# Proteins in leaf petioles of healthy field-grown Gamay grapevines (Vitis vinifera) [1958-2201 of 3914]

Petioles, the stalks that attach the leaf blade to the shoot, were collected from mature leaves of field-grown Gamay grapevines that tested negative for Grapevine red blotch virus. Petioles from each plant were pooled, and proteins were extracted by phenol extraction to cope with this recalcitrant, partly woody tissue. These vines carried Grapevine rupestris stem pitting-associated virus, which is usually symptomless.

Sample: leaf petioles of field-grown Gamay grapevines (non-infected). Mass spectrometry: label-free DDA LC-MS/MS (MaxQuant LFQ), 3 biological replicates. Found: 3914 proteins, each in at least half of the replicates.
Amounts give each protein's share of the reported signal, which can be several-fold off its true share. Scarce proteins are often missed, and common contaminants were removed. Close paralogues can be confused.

1958. VIT_18s0001g13340, Purple acid phosphatase [A5B1B3] [36 ppm]
1959. VIT_13s0019g03410, Peroxisomal nicotinamide adenine dinucleotide carrier [D7TMG6] [36 ppm]
1960. VIT_11s0016g00900, aldehyde dehydrogenase (NAD(+)) [D7TCD6] [36 ppm]
1961. VIT_10s0003g05390, FAD-binding PCMH-type domain-containing protein [F6HM00] [36 ppm]
1962. VIT_16s0022g01430, Protein EXORDIUM-like 3 [F6HAM7] [36 ppm]
1963. VITISV_018472, Secretory carrier-associated membrane protein [A5BBH9] [36 ppm]
1964. VIT_08s0058g00980, Peroxidase [F6GXY7] [36 ppm]
1965. VIT_12s0059g00670, Enoyl reductase (ER) domain-containing protein [D7TE80] [36 ppm]
1966. rpl2-A, Large ribosomal subunit protein uL2cz/uL2cy [Q0ZIX7] [36 ppm]
1967. VIT_14s0128g00220, Signal peptidase complex subunit 3 [F6HYY3] [36 ppm]
1968. VIT_19s0015g01690, Fe-S metabolism associated domain-containing protein [F6I4W6] [36 ppm]
1969. VITISV_012625, Core Histone H2A/H2B/H3 domain-containing protein [A5AFH0] [36 ppm]
1970. VITISV_034969, ALOG domain-containing protein [A5C9K6] [36 ppm]
1971. VIT_14s0128g00100, FAM86 N-terminal domain-containing protein [F6HYX7] [36 ppm]
1972. VITISV_002784, Enoyl reductase (ER) domain-containing protein [A5B4X2] [35 ppm]
1973. VITISV_002662, DNA/RNA-binding protein Alba-like domain-containing protein [A5AQI6] [35 ppm]
1974. VIT_06s0004g06390, Glycosyltransferase [F6GUS8] [35 ppm]
1975. VIT_07s0104g00180, Peptidase A1 domain-containing protein [F6HQ75] [35 ppm]
1976. VIT_12s0059g01040, DUF1068 domain-containing protein [D7TEB3] [35 ppm]
1977. VIT_12s0028g00350, T-complex protein 1 subunit epsilon [F6H5B8] [35 ppm]
1978. VIT_01s0010g01840, GEM-like protein 5 [D7TAG7] [35 ppm]
1979. VIT_05s0051g00700, Glycine-rich cell wall structural protein 1 [F6HS61] [35 ppm]
1980. VITISV_002758, Uncharacterized protein [A5B0Q6] [35 ppm]
1981. VIT_00s0880g00020, Eukaryotic translation initiation factor 3 subunit D [F6HJU0] [35 ppm]
1982. VIT_16s0098g00940, Sigma 54 modulation/S30EA ribosomal protein C-terminal domain-containing protein [F6H768] [35 ppm]
1983. VIT_08s0007g00010, Arf-GAP domain-containing protein [F6HLG9] [35 ppm]
1984. VITISV_035943, Peroxidase [A5BS04] [35 ppm]
1985. VIT_06s0004g02330, assimilatory sulfite reductase (ferredoxin) [D7SL30] [35 ppm]
1986. VITISV_020260, Uncharacterized protein [A5C6A1] [35 ppm]
1987. VIT_08s0007g06910, Dirigent protein [F6HLG3] [35 ppm]
1988. VIT_04s0008g06320, Protein MEMO1 [D7SV17] [35 ppm]
1989. VIT_16s0050g01150, Histidine kinase/HSP90-like ATPase domain-containing protein [F6H6C3] [35 ppm]
1990. VIT_03s0038g02160, Thaumatin-like protein 1 [A5BQ94] [35 ppm]
1991. VITISV_031100, RRM domain-containing protein [A5C441] [35 ppm]
1992. VIT_15s0046g02320, LDLR chaperone MESD [D7UCC9] [35 ppm]
1993. VIT_06s0004g00410, Neprosin PEP catalytic domain-containing protein [D7SLL3] [35 ppm]
1994. VIT_07s0151g00900, 40S ribosomal protein S24 [D7TDY2] [35 ppm]
1995. VIT_19s0015g01400, DNA damage-inducible protein 1 [D7UAQ7] [35 ppm]
1996. VIT_08s0040g00780, Cytochrome P450 98A2 [F6HQQ2] [35 ppm]
1997. VIT_05s0029g00420, UDP-glucuronate 4-epimerase [F6GWE5] [35 ppm]
1998. VIT_14s0060g00630, Pyrrolidone-carboxylate peptidase [F6I4V7] [35 ppm]
1999. VIT_10s0405g00030, Inositol-1-monophosphatase [E0CNP0] [35 ppm]
2000. VIT_08s0007g02960, PX domain-containing protein [D7TJA3] [35 ppm]
2001. VIT_18s0001g13630, V-type proton ATPase proteolipid subunit [A5ANS5] [35 ppm]
2002. VIT_06s0009g01090, SHSP domain-containing protein [D7T1L1] [35 ppm]
2003. VIT_11s0052g01380, Calmodulin-binding protein 60 B [D7SQ62] [35 ppm]
2004. VIT_00s0199g00190, 14-3-3 domain-containing protein [F6GZ62] [35 ppm]
2005. VITISV_014506, Pectinesterase inhibitor domain-containing protein [A5C472] [34 ppm]
2006. VIT_01s0137g00690, Eukaryotic translation initiation factor 4B2 [F6GVM2] [34 ppm]
2007. VITISV_035472, Polyphenol oxidase, chloroplastic [P43311] [34 ppm]
2008. VIT_04s0008g00830, NADH:ubiquinone oxidoreductase-like 20kDa subunit domain-containing protein [F6H393] [34 ppm]
2009. VIT_17s0000g08170, T-complex protein 1 subunit gamma [D7SHT5] [34 ppm]
2010. VIT_10s0003g03440, Uncharacterized protein [D7TK63] [34 ppm]
2011. VIT_04s0008g03640, L-gulonolactone oxidase [F6H3E8] [34 ppm]
2012. VIT_10s0003g00010, S5 DRBM domain-containing protein [F6HM24] [34 ppm]
2013. VIT_14s0060g00330, Aspartic proteinase A1 [D7UAA6] [34 ppm]
2014. VIT_12s0028g03180, Single-stranded DNA binding protein Ssb-like OB fold domain-containing protein [F6H5G4] [34 ppm]
2015. VIT_01s0011g00930, Peptidylprolyl isomerase [D7T9S4] [34 ppm]
2016. VIT_09s0018g00520, Phytocyanin domain-containing protein [A5BZ10] [34 ppm]
2017. VIT_18s0001g09040, LIM zinc-binding domain-containing protein [A5BYE7] [34 ppm]
2018. VIT_04s0008g01690, Nitrilase/cyanide hydratase and apolipoprotein N-acyltransferase family protein [F6H3R7] [34 ppm]
2019. VIT_11s0052g00660, Glucose-6-phosphate 1-epimerase [D7SQC7] [34 ppm]
2020. VIT_06s0061g00620, Salutaridine reductase [F6GW90] [34 ppm]
2021. VIT_03s0038g00290, V-type proton ATPase subunit a [D7U5K0] [34 ppm]
2022. VIT_10s0003g03430, Uncharacterized protein [D7TK62] [34 ppm]
2023. VITISV_005973, phosphomevalonate kinase [A5BLG4] [34 ppm]
2024. VIT_00s0340g00040, beta-N-acetylhexosaminidase [F6GYZ3] [33 ppm]
2025. VIT_12s0028g03730, DUF1421 domain-containing protein [F6H5B7] [33 ppm]
2026. VIT_10s0003g03130, 60S ribosomal protein L18a [A5AZG2] [33 ppm]
2027. rps3, Small ribosomal subunit protein uS3c [Q0ZIY0] [33 ppm]
2028. VIT_14s0081g00060, PSII 6.1 kDa protein [D7TXF3] [33 ppm]
2029. VIT_00s0527g00030, Non-classical arabinogalactan protein 31 [F6HJS7] [33 ppm]
2030. VIT_05s0020g01980, Acyl carrier protein [F6HDI1] [33 ppm]
2031. VIT_01s0026g01470, Glycine-rich protein [F6HPG1] [33 ppm]
2032. VITISV_032501, EndoU domain-containing protein [A5AGJ0] [33 ppm]
2033. VIT_04s0008g06130, Homeobox protein knotted-1-like 3 [F6H3V2] [33 ppm]
2034. VIT_12s0028g01370, Uncharacterized protein [F6H553] [33 ppm]
2035. VIT_07s0005g05670, DNA/RNA-binding protein Alba-like domain-containing protein [D7U3F5] [33 ppm]
2036. VIT_06s0004g01220, Plastid lipid-associated protein/fibrillin conserved domain-containing protein [D7SLD3] [33 ppm]
2037. VIT_14s0108g00510, NAP1-related protein 2 [F6H5R9] [33 ppm, found in 2 of 3]
2038. VIT_18s0157g00200, Dehydrogenase/reductase SDR family member 12 [D7SXZ2] [33 ppm]
2039. VIT_11s0016g00330, Pectinesterase [F6HGZ4] [33 ppm]
2040. VITISV_019556, ALOG domain-containing protein [A5APB4] [33 ppm]
2041. VIT_15s0048g00870, AT-hook motif nuclear-localized protein [D7U7S8] [33 ppm]
2042. VIT_05s0020g04080, Acireductone dioxygenase 2 [F6HDT7] [32 ppm]
2043. VIT_09s0002g06660, RNA helicase [D7U112] [32 ppm]
2044. VIT_15s0024g01630, glutathione transferase [F6I5B8] [32 ppm]
2045. VIT_14s0083g00070, Thylakoid membrane protein slr0575 [D7SMQ6] [32 ppm]
2046. VIT_08s0040g02470, inorganic diphosphatase [D7TQG4] [32 ppm]
2047. VIT_18s0001g14750, FYVE-type domain-containing protein [F6GZS4] [32 ppm]
2048. VIT_03s0038g04360, MPN domain-containing protein [F6I0N0] [32 ppm]
2049. VIT_19s0014g04240, non-specific serine/threonine protein kinase [F6H2A5] [32 ppm]
2050. VITISV_012016, Uncharacterized protein [A5AMS1] [32 ppm]
2051. VIT_08s0007g01590, fructose-bisphosphatase [D7THD4] [32 ppm]
2052. VIT_08s0007g01030, NADP-dependent oxidoreductase domain-containing protein [F6HL42] [32 ppm]
2053. VIT_06s0004g05730, Uncharacterized protein [D7SK62] [32 ppm]
2054. VIT_07s0104g00320, Glutathione peroxidase [D7TPC9] [32 ppm]
2055. VIT_07s0141g00540, Monocopper oxidase-like protein SKU5 [D7TYL0] [32 ppm]
2056. VIT_03s0063g00050, Glycosyltransferase [A5BR79] [32 ppm]
2057. Gr, Glutathione reductase [D7TS92] [32 ppm]
2058. VITISV_003251, Pectinesterase [Q94B16] [32 ppm]
2059. VITISV_013713, Integrase catalytic domain-containing protein [A5BN47] [32 ppm]
2060. VIT_06s0004g06640, pyridoxal 5'-phosphate synthase (glutamine hydrolyzing) [F6GUR4] [32 ppm]
2061. VIT_14s0068g01950, Large ribosomal subunit protein bL27c [D7SVP5] [32 ppm]
2062. VIT_00s0616g00020, 50S ribosomal protein L19, chloroplastic [D7U6T6] [32 ppm]
2063. VIT_18s0001g03850, 30S ribosomal protein S13, chloroplastic [E0CRC2] [32 ppm]
2064. VIT_10s0092g00590, non-specific serine/threonine protein kinase [F6I3J1] [32 ppm]
2065. VIT_18s0001g10510, Thioredoxin-like 4, chloroplastic [E0CPV6] [31 ppm]
2066. VIT_08s0056g00560, Protein RETICULATA-related 3, chloroplastic [F6HMT6] [31 ppm]
2067. VIT_14s0108g00430, ABC transporter B family member 19 [F6H5R3] [31 ppm]
2068. VIT_19s0014g01180, Pathogen-related protein [A5BUS4] [31 ppm]
2069. VIT_01s0011g06020, Small nuclear ribonucleoprotein Sm D2 [D7T8I5] [31 ppm]
2070. VITISV_027716, Ras-related protein RABC1 [A5ATB8] [31 ppm]
2071. VIT_14s0128g00380, Protein YIPF [D7U1Z7] [31 ppm]
2072. VIT_14s0060g01720, Dormancy-associated protein-like 3 [D7U9Y6] [31 ppm]
2073. VIT_09s0002g06550, Signal peptidase I [D7U104] [31 ppm]
2074. VIT_11s0037g00320, Uncharacterized protein [A5AE13] [31 ppm]
2075. VIT_06s0004g00830, Serine/threonine-protein phosphatase [A5AT05] [31 ppm]
2076. VIT_19s0090g01820, DUF21 domain-containing protein, chloroplastic [F6HER9] [31 ppm]
2077. VIT_03s0063g02560, phenylalanine--tRNA ligase [D7TQ16] [31 ppm]
2078. VIT_01s0127g00270, Signal recognition particle receptor subunit beta [D7TDJ2] [31 ppm]
2079. VITISV_038784, Photosystem I reaction center subunit psaK, chloroplastic [A5CAM0] [31 ppm]
2080. VIT_07s0031g03150, Enoyl reductase (ER) domain-containing protein [F6H4I9] [31 ppm]
2081. VIT_16s0050g00750, Short-chain dehydrogenase TIC 32, chloroplastic [F6H6K5] [31 ppm]
2082. VIT_09s0070g00030, MIR domain-containing protein [D7U863] [31 ppm]
2083. VIT_01s0011g01520, 2,4-dienoyl-CoA reductase [(3E)-enoyl-CoA-producing] [A5AHN8] [31 ppm]
2084. VITISV_015339, serine--tRNA ligase [A5BLA2] [31 ppm]
2085. VIT_05s0020g01140, Large ribosomal subunit protein uL18c [A5BNB6] [31 ppm]
2086. VITISV_023986, Beta-glucosidase BoGH3B [A5BA78] [30 ppm]
2087. VIT_18s0001g00050, Dolichol-phosphate mannosyltransferase subunit 1 [E0CQR1] [30 ppm]
2088. VITISV_008535, Nudix hydrolase domain-containing protein [A5BMI9] [30 ppm]
2089. VIT_09s0002g01090, Flavonoid 3'-monooxygenase [F6HXV7] [30 ppm]
2090. VIT_09s0002g02090, Protein STU1 [D7TZZ5] [30 ppm]
2091. VIT_06s0061g01530, acid phosphatase [D7SN33] [30 ppm]
2092. VIT_00s0515g00010, Phospholipase/carboxylesterase/thioesterase domain-containing protein [F6HRV9] [30 ppm]
2093. VIT_04s0044g01480, 3'(2'),5'-bisphosphate nucleotidase [F6I0D4] [30 ppm]
2094. VIT_04s0044g01120, Alcohol dehydrogenase 1 [F6I0F6] [30 ppm]
2095. VIT_06s0080g00800, Vesicle-associated membrane protein 714 [D7TCR8] [30 ppm]
2096. VIT_02s0025g03100, mannitol dehydrogenase [D7TVV9] [30 ppm]
2097. VITISV_016799, Neprosin PEP catalytic domain-containing protein [A5AXS0] [30 ppm]
2098. VIT_13s0019g04230, V-type proton ATPase subunit G [A5C0H0] [30 ppm]
2099. VIT_08s0007g07140, AB hydrolase-1 domain-containing protein [D7TI89] [30 ppm]
2100. VIT_07s0129g00490, Subtilisin-like protease SBT1.7 [F6HSV1] [30 ppm]
2101. VIT_19s0085g00500, 2,4-dienoyl-CoA reductase [(3E)-enoyl-CoA-producing] [D7T0V6] [30 ppm]
2102. VIT_14s0060g02160, ATP-dependent Clp protease proteolytic subunit [D7U9V6] [30 ppm]
2103. VIT_10s0071g00990, Mitochondrial intermembrane space import and assembly protein 40 homolog [A5B1W0] [30 ppm]
2104. rpl14, Large ribosomal subunit protein uL14c [Q0ZIY2] [30 ppm]
2105. VIT_04s0023g02870, Leucine-rich repeat-containing N-terminal plant-type domain-containing protein [F6GWQ7] [30 ppm]
2106. VIT_17s0000g10060, GDSL esterase/lipase [F6GSG0] [30 ppm]
2107. vpp2, Vacuolar pyrophosphatase [Q84L25] [30 ppm]
2108. VIT_07s0005g00650, RRM domain-containing protein [D7U2B0] [30 ppm]
2109. VIT_05s0094g01490, 6,7-dimethyl-8-ribityllumazine synthase [D7T2N4] [30 ppm]
2110. VIT_04s0023g00700, Carboxypeptidase [D7SPN5] [30 ppm]
2111. VIT_01s0127g00840, Single-stranded DNA binding protein Ssb-like OB fold domain-containing protein [D7TDE2] [30 ppm]
2112. VIT_14s0006g02080, Protein-lysine N-methyltransferase VIT_14s0006g02080 [D7TSW3] [30 ppm]
2113. VIT_05s0020g01440, CAP-Gly domain-containing linker protein 1 [D7T6F0] [30 ppm]
2114. VIT_13s0106g00380, Phosphoacetylglucosamine mutase [D7TXL1] [30 ppm, found in 2 of 3]
2115. VIT_04s0008g00680, CXXC motif containing zinc binding protein [D7STL2] [30 ppm]
2116. VIT_07s0005g00110, Rapid alkalinization factor [A5BYD6] [29 ppm]
2117. VIT_13s0019g01260, 3-oxo-5-alpha-steroid 4-dehydrogenase C-terminal domain-containing protein [A5BAZ7] [29 ppm]
2118. VIT_12s0055g00780, Vacuolar protein sorting-associated protein 20-like 2 [D7STC3] [29 ppm]
2119. VIT_13s0067g01820, 40S ribosomal protein S4 [D7T4J6] [29 ppm]
2120. VIT_01s0011g06540, Transmembrane 9 superfamily member [D7T8E1] [29 ppm]
2121. VIT_18s0001g15600, Vacuolar protein sorting-associated protein 45-like [E0CQP3] [29 ppm]
2122. VIT_04s0008g00180, Malic enzyme [F6H359] [29 ppm]
2123. VIT_06s0004g07380, Malonyl-CoA:ACP transacylase (MAT) domain-containing protein [F6GUI7] [29 ppm]
2124. VIT_16s0098g01280, Rhodanese domain-containing protein [E0CV93] [29 ppm]
2125. VIT_17s0000g04820, BSD domain-containing protein [F6GTF1] [29 ppm]
2126. VIT_05s0124g00400, 2-isopropylmalate synthase [F6I3S6] [29 ppm]
2127. VIT_02s0025g02000, 30S ribosomal protein S6 alpha, chloroplastic [D7TVK8] [29 ppm]
2128. VIT_14s0083g00450, Protein FLX-like 2 [F6GVS4] [29 ppm]
2129. VIT_16s0098g00610, SAM domain-containing protein [F6H7A7] [29 ppm]
2130. VIT_00s0227g00190, HotDog ACOT-type domain-containing protein [F6HCR4] [29 ppm]
2131. A1Y2Z2, GDP-D-mannose pyrophosphorylase [29 ppm]
2132. VIT_07s0129g00610, FRIGIDA-like protein [F6HSW0] [29 ppm]
2133. VIT_15s0046g01780, Large ribosomal subunit protein uL5c [D7UCH7] [29 ppm]
2134. VIT_07s0031g02350, Auxilin-related protein 2 [F6H4D8] [29 ppm]
2135. VIT_03s0038g02590, PCI domain-containing protein [F6I0Z2] [29 ppm]
2136. VIT_16s0022g02170, alpha-L-fucosidase [F6HAR2] [29 ppm]
2137. VIT_18s0001g13920, Methyltransferase type 11 domain-containing protein [F6H070] [29 ppm]
2138. VIT_00s0220g00030, Sm protein F [D7SYP2] [29 ppm]
2139. VIT_00s0264g00030, Aconitate hydratase [D7T1R6] [29 ppm]
2140. VIT_11s0016g00610, DUF7642 domain-containing protein [D7TCB0] [29 ppm]
2141. VIT_18s0001g03230, N-acyl-L-amino-acid amidohydrolase [F6H0T0] [29 ppm]
2142. VIT_13s0156g00070, RNA helicase [F6HPS1] [29 ppm]
2143. VIT_12s0028g02540, X8 domain-containing protein [E0CTN1] [29 ppm]
2144. VIT_18s0072g00330, DNA/RNA-binding protein Alba-like domain-containing protein [D7SRE3] [29 ppm]
2145. GSVIVT00026920001, Probable polygalacturonase [A7PZL3] [29 ppm]
2146. VIT_02s0025g02890, Large ribosomal subunit protein uL11c [F6HU93] [29 ppm]
2147. VIT_01s0011g05210, phosphoglucomutase (alpha-D-glucose-1,6-bisphosphate-dependent) [D7T8Q7] [28 ppm, found in 2 of 3]
2148. VITISV_032191, RRM domain-containing protein [A5BUJ6] [28 ppm]
2149. VIT_09s0002g04860, Arf-GAP domain-containing protein [D7U0M5] [28 ppm]
2150. VIT_18s0072g00860, Uncharacterized protein [D7SRA6] [28 ppm]
2151. VIT_05s0020g01180, AAA+ ATPase domain-containing protein [D7T6C5] [28 ppm]
2152. VIT_04s0044g00110, HMG box domain-containing protein [D7U469] [28 ppm]
2153. VIT_15s0048g01170, Subtilisin-like protease SBT1.1 [F6I358] [28 ppm]
2154. VIT_01s0026g01000, DExH-box ATP-dependent RNA helicase DExH15 chloroplastic [D7TNJ6] [28 ppm]
2155. VIT_19s0014g03160, NADPH-protochlorophyllide oxidoreductase [E0CSP0] [28 ppm]
2156. VIT_19s0015g00980, Protein CWC15-like A [D7UAL8] [28 ppm]
2157. VIT_13s0067g02930, Expansin [A5BMT9] [28 ppm]
2158. VIT_02s0025g03550, non-specific serine/threonine protein kinase [D7TVZ9] [28 ppm]
2159. Q9S944, Vacuolar invertase 1, GIN1 [28 ppm]
2160. VIT_03s0088g00570, Nitrogen regulatory protein P-II-like [D7FBB2] [28 ppm]
2161. VIT_09s0002g00340, alanine transaminase [F6HXL0] [28 ppm]
2162. VIT_05s0020g00950, Aspartic proteinase [D7T6A4] [28 ppm]
2163. VIT_14s0006g03240, RCC1-like domain-containing protein [D7TT51] [28 ppm]
2164. VITISV_019852, Protein kinase domain-containing protein [A5C8P4] [28 ppm]
2165. VIT_04s0079g00260, F12P19.7 [D7TA18] [28 ppm]
2166. VIT_11s0016g03820, signal peptidase I [F6HH17] [28 ppm]
2167. VIT_12s0055g00390, COP9 signalosome complex subunit 8 [D7ST88] [28 ppm]
2168. VITISV_018664, Lysosomal Pro-X carboxypeptidase [A5C9W6] [28 ppm]
2169. VIT_08s0007g03670, GDSL esterase/lipase [D7TJ40] [28 ppm]
2170. VIT_09s0002g05250, Aminotransferase class I/classII large domain-containing protein [D7U0Q3] [28 ppm]
2171. VIT_00s0225g00220, MHD domain-containing protein [D7SYS4] [28 ppm]
2172. VIT_10s0003g01940, non-specific serine/threonine protein kinase [F6HMD5] [28 ppm]
2173. VITISV_038955, dihydropyrimidine dehydrogenase (NADP(+)) [A5AHG5] [28 ppm]
2174. VIT_15s0048g01990, Methyltransferase [D7U7I8] [27 ppm]
2175. VIT_18s0122g00700, AT-hook motif nuclear-localized protein [D7UDF0] [27 ppm]
2176. VIT_18s0001g03880, EF-hand domain-containing protein [F6H0M4] [27 ppm]
2177. VIT_12s0034g02230, UDP-glucose:glycoprotein glucosyltransferase [F6H932] [27 ppm]
2178. VIT_05s0049g01130, NADP-dependent oxidoreductase domain-containing protein [D7SZH4] [27 ppm]
2179. VIT_05s0020g05060, Cellulose synthase-like protein G2 [F6HE22] [27 ppm]
2180. VIT_12s0034g01230, Thaumatin-like protein [D7T029] [27 ppm]
2181. sdh3, Succinate dehydrogenase subunit 3 [B6VJT4] [27 ppm]
2182. VIT_15s0046g03720, DUF7642 domain-containing protein [D7UC21] [27 ppm]
2183. VIT_01s0011g04520, BRO1 domain-containing protein [F6HFK7] [27 ppm]
2184. VIT_04s0210g00200, GRIP domain-containing protein [F6I279] [27 ppm]
2185. VIT_13s0067g00450, Pleckstrin-likey domain-containing protein 1 [F6HCE3] [27 ppm]
2186. CBL02, Calcineurin B-like protein 02 [A5BYS8] [27 ppm]
2187. VIT_17s0000g01380, Ubiquitin-like modifier-activating enzyme 5 [D7SGY8] [27 ppm]
2188. VITISV_024360, NTF2 domain-containing protein [A5AXU8] [27 ppm]
2189. VIT_02s0025g04710, PGR5-like protein 1A, chloroplastic [D7TWA1] [27 ppm]
2190. VIT_01s0011g02820, Protein decapping 5 [F6HF25] [27 ppm]
2191. VIT_05s0020g01500, Heat shock factor-binding protein 1 [F6HDF4] [27 ppm]
2192. VITISV_035662, Enoyl reductase (ER) domain-containing protein [A5BNR2] [27 ppm]
2193. VIT_07s0005g02620, proline--tRNA ligase [D7U2U2] [27 ppm]
2194. VIT_16s0022g00830, 21 kDa protein [A5B923] [27 ppm]
2195. VIT_07s0031g01970, PCI domain-containing protein [F6H4C4] [27 ppm]
2196. VIT_13s0019g02550, Cucumisin [D7TLL0] [27 ppm]
2197. VIT_04s0008g00770, Serine hydroxymethyltransferase [D7STM0] [27 ppm]
2198. VIT_12s0057g01480, Glucose-1-phosphate adenylyltransferase [D7TDB6] [27 ppm]
2199. VIT_02s0025g03530, Glutamate--cysteine ligase, chloroplastic [D7TVZ7] [27 ppm]
2200. VIT_06s0004g05430, Tropinone reductase-like, chloroplastic [D7SK85] [27 ppm]
2201. VIT_03s0063g00360, Fucosyltransferase [D7TPI2] [27 ppm]